Title: Salmo salar Carbonic anhydrase (CAHZ)

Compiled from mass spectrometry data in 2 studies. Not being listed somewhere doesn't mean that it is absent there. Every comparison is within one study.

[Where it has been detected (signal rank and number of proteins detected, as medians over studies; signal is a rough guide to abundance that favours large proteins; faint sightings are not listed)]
cerebellum: #78 of 9300 (1 study)
pituitary gland: #400 of 9400 (1 study)
medulla oblongata: #470 of 9100 (1 study)
optic tectum: #550 of 9400 (1 study)
telencephalon: #580 of 9700 (1 study)
blood serum: #180 of 440 (1 study)